Proteins extracted from decomposing black rat limb bones, pooled across burial and surface-exposure conditions

Black rats were left to decompose outdoors in northern England for up to 28 weeks, either as whole carcasses, excised fleshed hind limbs or defleshed hind-limb bones, buried in soil or exposed on a plastic surface. Fragments of the recovered long bones were decalcified in formic acid, the acid-soluble fraction was discarded, and proteins were extracted from the remaining material with guanidine hydrochloride before tryptic digestion. This page pools all deposition conditions and time points, so it describes which proteins survive in bone in forensic timeframes in general rather than any one scenario. Peptides were matched to rat protein sequences, all of which come from the closely related Norway rat.

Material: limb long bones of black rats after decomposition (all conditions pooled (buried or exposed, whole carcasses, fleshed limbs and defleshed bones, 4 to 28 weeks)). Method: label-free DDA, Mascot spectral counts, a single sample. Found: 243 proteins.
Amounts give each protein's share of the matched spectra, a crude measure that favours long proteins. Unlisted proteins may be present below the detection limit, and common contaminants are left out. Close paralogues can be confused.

rank	gene	accession	name	amount (%)
1	Alb	P02770	Albumin	4
2	F2	P18292	Prothrombin	2.9
3	Ahsg	P24090	Alpha-2-HS-glycoprotein	2.3
4	Apoe	P02650	Apolipoprotein E	2.2
5	Mpo	A0A0G2K1A2	Myeloperoxidase	2.1
6	C9	Q62930	Complement component C9	2.1
7	Apoa1	P04639	Apolipoprotein A-I	1.8
8	Serpinf1	Q68G45	Alpha-2 antiplasmin	1.8
9	Epx	D3ZSY4	Eosinophil peroxidase	1.7
10	Col11a2	A0ABK0M6S3	Collagen type XI alpha 2 chain	1.6
11	Col1a1	P02454	Collagen alpha-1(I) chain	1.5
12	Spp1	P08721	Osteopontin	1.5
13	Col1a2	P02466	Collagen alpha-2(I) chain	1.5
14	Dcn	Q01129	Decorin	1.5
15	Sparc	P16975	SPARC	1.4
16	Col11a1	P20909	Collagen alpha-1(XI) chain	1.4
17	Bgn	P47853	Biglycan	1.3
18	Thbs1	A0A0G2JV24	Thrombospondin-1	1.2
19	Apoa4	P02651	Apolipoprotein A-IV	1.2
20	F10	Q63207	Coagulation factor X	1.1
21	Anxa1	P07150	Annexin A1	1
22	Clec11a	O88201	C-type lectin domain family 11 member A	1
23	Vtn	Q7TQ11	Aa1018	1
24	Omd	Q9Z1S7	Osteomodulin	1
25	Nucb1	Q63083	Nucleobindin-1	1
26	F9	P16296	Coagulation factor IX	1
27	Mepe	Q9ES02	Matrix extracellular phosphoglycoprotein	0.98
28	Lum	P51886	Lumican	0.92
29	Olfml3	B0BNI5	Olfactomedin-like protein 3	0.89
30	Hspa5	P06761	Endoplasmic reticulum chaperone BiP	0.85
31	Ctsg	P17977	Cathepsin G	0.81
32	Hba-a3	Q63910	Hemoglobin alpha, adult chain 3	0.81
33	Vim	P31000	Vimentin	0.79
34	Htra1	Q9QZK5	Serine protease HTRA1	0.77
35	Spp2	Q62740	Secreted phosphoprotein 24	0.77
36	H4c2	P62804	Histone H4	0.73
37	Col2a1	P05539	Collagen alpha-1(II) chain	0.73
38	Aspn	A0A1W2Q6A1	Asporin	0.71
39	Thbs2	D4A2G6	Thrombospondin-2	0.69
40	Mmp13	P23097	Collagenase 3	0.67
41	Col5a1	Q9JI03	Collagen alpha-1(V) chain	0.67
42	Tf	P12346	Serotransferrin	0.65
43	Habp2	Q6L711	Factor VII-activating protease	0.65
44	Col5a2	A0ABK0LY08	Collagen type V alpha 2 chain	0.65
45	S100a9	P50116	Protein S100-A9	0.65
46	Postn	A0A8I6AHK0	Periostin	0.65
47	P11517	P11517	Hemoglobin subunit beta-2	0.62
48	Igfbp5	P24594	Insulin-like growth factor-binding protein 5	0.6
49	App	P08592	Amyloid-beta precursor protein	0.6
50	Aebp1	A2RUV9	Adipocyte enhancer-binding protein 1	0.58
51	Hspg2	F1LTJ5	Heparan sulfate proteoglycan 2	0.58
52	Srpx	Q63769	Sushi repeat-containing protein SRPX	0.56
53	Q00715	Q00715	Histone H2B type 1	0.56
54	Tpm3	Q63610	Tropomyosin alpha-3 chain	0.54
55	Serpinh1	P29457	Serpin H1	0.54
56	Comp	P35444	Cartilage oligomeric matrix protein	0.52
57	Acan	P07897	Aggrecan core protein	0.52
58	P4hb	P04785	Protein disulfide-isomerase	0.52
59	Serpina1	P17475	Alpha-1-antiproteinase	0.52
60	Pcolce	O08628	Procollagen C-endopeptidase enhancer 1	0.5
61	Apcs	P23680	Serum amyloid P-component	0.5
62	Proc	P31394	Vitamin K-dependent protein C	0.5
63	Col6a3	A0A8I6AHL9	Collagen alpha-3(VI) chain	0.48
64	Slit3	O88280	Slit homolog 3 protein	0.48
65	Chad	O70210	Chondroadherin	0.46
66	Hsp90ab1	P34058	Heat shock protein HSP 90-beta	0.44
67	P0C169	P0C169	Histone H2A type 1-C	0.44
68	Pros1	P53813	Vitamin K-dependent protein S	0.42
69	Kazald1	F7FQ17	Kazal-type serine peptidase inhibitor domain 1	0.42
70	Elane	D4A488	Elastase, neutrophil expressed	0.42
71	Lox	P16636	Protein-lysine 6-oxidase	0.42
72	Cfb	A6KTM2	Complement factor B	0.42
73	Ogn	A0ABK0M5J2	Mimecan	0.42
74	Mcpt10	Q06606	Granzyme-like protein 2	0.42
75	Chga	P10354	Chromogranin-A	0.42
76	Mgp	P08494	Matrix Gla protein	0.4
77	Ccdc80	Q6QD51	Coiled-coil domain-containing protein 80	0.4
78	Ttr	P02767	Transthyretin	0.4
79	Cfh	Q91YB6	Complement factor H	0.37
80	Hp	P06866	Haptoglobin	0.37
81	Fn1	P04937	Fibronectin	0.37
82	F7	Q8K3U6	Coagulation factor VII	0.37
83	Dmp1	P98193	Dentin matrix acidic phosphoprotein 1	0.37
84	Igf1	P08025	Insulin-like growth factor 1	0.33
85	Mmp2	P33436	72 kDa type IV collagenase	0.33
86	Hapln1	P03994	Hyaluronan and proteoglycan link protein 1	0.31
87	Hsp90b1	Q66HD0	Endoplasmin	0.31
88	Prg2	Q63189	Bone marrow proteoglycan	0.31
89	S100a8	P50115	Protein S100-A8	0.31
90	Tpm4	P09495	Tropomyosin alpha-4 chain	0.31
91	Ngp	A6I3E3	Neutrophilic granule protein (Predicted)	0.31
92	Pcsk9	P59996	Proprotein convertase subtilisin/kexin type 9	0.29
93	Np4	Q62714	Defensin alpha 4	0.29
94	Des	P48675	Desmin	0.29
95	Itgam	A0A0G2K4L8	Integrin subunit alpha D	0.27
96	Myh4	Q29RW1	Myosin-4	0.27
97	Apoc2	G3V8D4	Apolipoprotein C-II	0.27
98	Chgb	O35314	Secretogranin-1	0.27
99	Hpx	P20059	Hemopexin	0.25
100	Igg-2a	P20760	Ig gamma-2A chain C region	0.25
101	Loxl4	A6JHB6	Lysyl oxidase homolog 4	0.25
102	Apoa2	P04638	Apolipoprotein A-II	0.25
103	Ckm	P00564	Creatine kinase M-type	0.25
104	Fetub	Q9QX79	Fetuin-B	0.23
105	Acp5	P29288	Tartrate-resistant acid phosphatase type 5	0.23
106	Tnnc2	Q304F3	Troponin C, skeletal muscle	0.23
107	Npm1	P13084	Nucleophosmin	0.23
108	P20762	P20762	Ig gamma-2C chain C region	0.23
109	Sparcl1	P24054	SPARC-like protein 1	0.23
110	Lmna	P48679	Prelamin-A/C	0.23
111	Eno3	P15429	Beta-enolase	0.21
112	Msn	O35763	Moesin	0.21
113	Pcsk1n	Q9QXU9	ProSAAS	0.21
114	Serpind1	Q64268	Heparin cofactor 2	0.21
115	Mfge8	P70490	Lactadherin	0.21
116	Calm1	P0DP29	Calmodulin-1	0.21
117	Hbb	P02091	Hemoglobin subunit beta-1	0.21
118	rCG_23582	A6KH75	RCG23582	0.21
119	Ttn	A0A8I5ZUN3	Titin	0.21
120	Loxl3	A0ABK0KZT2	Lysyl oxidase homolog	0.21
121	Col3a1	P13941	Collagen alpha-1(III) chain	0.21
122	Cpz	O54858	Carboxypeptidase Z	0.21
123	Nucb2	Q9JI85	Nucleobindin-2	0.21
124	Q6LED0	Q6LED0	Histone H3.1	0.21
125	Nme1	Q05982	Nucleoside diphosphate kinase A	0.21
126	Gc	P04276	Vitamin D-binding protein	0.19
127	C1qb	P31721	Complement C1q subcomponent subunit B	0.19
128	Vdac1	Q9Z2L0	Non-selective voltage-gated ion channel VDAC1	0.19
129	P20767	P20767	Ig lambda-2 chain C region	0.19
130	Pdia3	P11598	Protein disulfide-isomerase A3	0.19
131	Pvalb	P02625	Parvalbumin alpha	0.19
132	rCG_45963	A6ID68	Antithrombin-III	0.19
133	Mug5	A0A8I5Y1T7	Murinoglobulin 1 like 1	0.19
134	Afp	P02773	Alpha-fetoprotein	0.19
135	Serpinb1a	Q4G075	Leukocyte elastase inhibitor A	0.19
136	Fmod	P50609	Fibromodulin	0.17
137	Bmp1	F1M798	Metalloendopeptidase	0.17
138	Srsf1	A0A8I6GMR8	Serine/arginine-rich splicing factor 1	0.17
139	RMCP-9	P97595	Mast cell protease 9	0.17
140	Dut	P70583	Deoxyuridine 5'-triphosphate nucleotidohydrolase	0.17
141	Actg1	P63259	Actin, cytoplasmic 2	0.17
142	Cox5a	P11240	Cytochrome c oxidase subunit 5A, mitochondrial	0.17
143	Anxa2	Q07936	Annexin A2	0.17
144	Mdh2	P04636	Malate dehydrogenase, mitochondrial	0.17
145	Cthrc1	Q8CG08	Collagen triple helix repeat-containing protein 1	0.17
146	Rpl10a	P62907	Large ribosomal subunit protein uL1	0.17
147	Calr	P18418	Calreticulin	0.17
148	Rcn1	D3ZUB0	Reticulocalbin-1	0.17
149	Kera	A6IG68	Keratocan	0.17
150	Chadl	F1LVK3	Chondroadherin-like protein	0.17
151	Ctsl	P07154	Procathepsin L	0.15
152	Pdia6	Q63081	Protein disulfide-isomerase A6	0.15
153	Hmgb1	P63159	High mobility group protein B1	0.15
154	Lgals5	P47967	Galectin-5	0.15
155	Anxa5	P14668	Annexin A5	0.15
156	Ncl	P13383	Nucleolin	0.15
157	Hsp90aa1	P82995	Heat shock protein HSP 90-alpha	0.15
158	Apon	A6KSB3	Apolipoprotein N	0.15
159	Proz_predicted	A6IWJ9	Vitamin K-dependent protein Z	0.15
160	Ibsp	P13839	Integrin-binding sialoprotein	0.15
161	Igkv2-112l1	A0A0G2K066	Ig-like domain-containing protein	0.15
162	B2m	P07151	Beta-2-microglobulin	0.15
163	H1-4	P15865	Histone H1.4	0.15
164	Anxa3	P14669	Annexin A3	0.15
165	Calu	O35783	Calumenin	0.12
166	ENSRNOG00000065040	A0A8I6A7R6	Ig-like domain-containing protein	0.12
167	Lyz1	P00697	Lysozyme C-1	0.12
168	Igfbp4	P21744	Insulin-like growth factor-binding protein 4	0.12
169	Tkt	P50137	Transketolase	0.12
170	Plg	Q01177	Plasminogen	0.12
171	Rarres1	Q58NB7	Retinoic acid receptor responder (Tazarotene induced) 1	0.12
172	Pcsk6	Q63415	Proprotein convertase subtilisin/kexin type 6	0.12
173	Srsf2	Q6PDU1	Serine/arginine-rich splicing factor 2	0.12
174	Pglyrp1	Q9JLN4	Peptidoglycan recognition protein 1	0.12
175	Mcpt8	P97594	Mast cell protease 8	0.12
176	Prelp	Q9EQP5	Prolargin	0.12
177	Igf2	P01346	Insulin-like growth factor 2	0.12
178	Rcn3	I6L9G5	Reticulocalbin-3	0.12
179	Tnn	D3ZK14	Tenascin-N	0.12
180	Matn3	A0A0G2JYF9	Matrilin 3	0.12
181	Dnase1l3	O89107	Deoxyribonuclease gamma	0.1
182	ENSRNOG00000062976	F1LYU3	Ig-like domain-containing protein	0.1
183	Prg3	A6HMS6	Proteoglycan 3 (Predicted)	0.1
184	Tpm1	P04692	Tropomyosin alpha-1 chain	0.1
185	Spon1	P35446	Spondin-1	0.1
186	Anxa6	P48037	Annexin A6	0.1
187	Tuba1a	P68370	Tubulin alpha-1A chain	0.1
188	Lbp	Q63313	Lipopolysaccharide-binding protein	0.1
189	Set	Q63945	Protein SET	0.1
190	Anp32b	Q9EST6	Acidic leucine-rich nuclear phosphoprotein 32 family member B	0.1
191	Clu	P05371	Clusterin	0.1
192	Igh-1a	P20761	Ig gamma-2B chain C region	0.1
193	Matn1	F7FNH3	Matrilin-1	0.1
194	Pdia4	P38659	Protein disulfide-isomerase A4	0.1
195	Gsn	Q68FP1	Gelsolin	0.1
196	Tpm2	P58775	Tropomyosin beta chain	0.1
197	Ltbp3	A0A8I6AVC5	Latent transforming growth factor beta binding protein 3	0.1
198	Os9	Q5RKH6	Protein OS-9	0.1
199	Eif5a	Q3T1J1	Eukaryotic translation initiation factor 5A-1	0.1
200	Tpi1	P48500	Triosephosphate isomerase	0.1
201	Cyc1	D3ZFQ8	Cytochrome c-1	0.1
202	Apoc1	P19939	Apolipoprotein C-I	0.1
203	P01836	P01836	Ig kappa chain C region, A allele	0.1
204	Alad	P06214	Delta-aminolevulinic acid dehydratase	0.083
205	Cpe	P15087	Carboxypeptidase E	0.083
206	Igfbp1	P21743	Insulin-like growth factor-binding protein 1	0.083
207	Ppib	P24368	Peptidyl-prolyl cis-trans isomerase B	0.083
208	Cd177	M0R8W9	CD177 molecule	0.083
209	Bglap	P04640	Osteocalcin	0.083
210	C1qc	P31722	Complement C1q subcomponent subunit C	0.083
211	Gpc1	P35053	Glypican-1	0.083
212	Ptn	P63090	Pleiotrophin	0.083
213	Fgfr1	Q04589	Fibroblast growth factor receptor 1	0.083
214	Tgfb2	Q07257	Transforming growth factor beta-2 proprotein	0.083
215	Sdf4	Q91ZS3	45 kDa calcium-binding protein	0.083
216	Tpp1	Q9EQV6	Tripeptidyl-peptidase 1	0.083
217	Eif2ak3	Q9Z1Z1	Eukaryotic translation initiation factor 2-alpha kinase 3	0.083
218	Gapdh	P04797	Glyceraldehyde-3-phosphate dehydrogenase	0.083
219	Dpt	A0A096MJF1	Dermatopontin (Predicted), isoform CRA_a	0.083
220	C3	P01026	Complement C3	0.083
221	Tnc	A0A8I6ARC1	Tenascin	0.083
222	Tubb5	P69897	Tubulin beta-5 chain	0.083
223	Cox6c2	P11951	Cytochrome c oxidase subunit 6C-2	0.083
224	Ppia	P10111	Peptidyl-prolyl cis-trans isomerase A	0.083
225	Akr1b1	P07943	Aldo-keto reductase family 1 member B1	0.083
226	Aldoa	P05065	Fructose-bisphosphate aldolase A	0.083
227	Srpx2	B5DF94	Sushi repeat-containing protein SRPX2	0.083
228	Vit	A0A8I5ZT33	Vitrin	0.083
229	Ecm2	D3ZS41	Extracellular matrix protein 2	0.083
230	Sema3d	F1MAG8	Semaphorin 3D	0.083
231	Dnah8	F1MAM6	Dynein, axonemal, heavy chain 8	0.083
232	A1m	Q63041	Alpha-1-macroglobulin	0.062
233	Inhba	P18331	Inhibin beta A chain	0.062
234	Ywhae	P62260	14-3-3 protein epsilon	0.062
235	Igfals	P35859	Insulin-like growth factor-binding protein complex acid labile subunit	0.062
236	Hspe1	P26772	10 kDa heat shock protein, mitochondrial	0.062
237	C4	P08649	Complement C4	0.062
238	Ptma	P06302	Prothymosin alpha	0.062
239	Mdh1	O88989	Malate dehydrogenase, cytoplasmic	0.062
240	ENSRNOG00000064041	A0A8I6AQD7	Ig-like domain-containing protein	0.062
241	Hbb-b1	Q62669	Globin a1	0.062
242	Col6a2	A6JKC0	Collagen alpha-2(VI) chain	0.062
243	Slit2	Q9WVC1	Slit homolog 2 protein	0.062

Blood plasma proteins such as albumin, prothrombin, fetuin-A (alpha-2-HS-glycoprotein), apolipoproteins, complement C9 and coagulation factors IX and X rank at or above classic bone matrix proteins: type I collagen, osteopontin, SPARC, decorin, biglycan, MEPE and osteomodulin. Myeloperoxidase, eosinophil peroxidase, cathepsin G and S100-A9 point to bone marrow granulocytes, and collagens II and XI suggest some cartilage in the fragments. So the material is bone carrying substantial blood and marrow, not pure mineralised matrix. Because the extraction targets non-collagenous proteins left after acid treatment, fibrillar collagen is likely under-represented compared with its true share of bone. Values are each protein's share of matched spectra, not absolute amounts. The replicates are three fragments taken from each bone specimen, all from only eleven rats, so they are not independent animals.